Title: Toxoplasma gondii TGGT1_276140 (ADP ribosylation factor ARF1)

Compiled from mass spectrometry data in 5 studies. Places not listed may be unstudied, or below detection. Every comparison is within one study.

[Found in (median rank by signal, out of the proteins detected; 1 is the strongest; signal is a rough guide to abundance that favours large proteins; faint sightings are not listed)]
  tachyzoites	no. 300 of 4400 (3 studies, 200 to 580)
  cultured cells	no. 420 of 2600 (1 study)

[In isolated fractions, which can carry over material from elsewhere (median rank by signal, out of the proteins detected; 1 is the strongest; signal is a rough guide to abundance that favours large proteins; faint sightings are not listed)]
  tachyzoites, exosomes	no. 32 of 320 (1 study)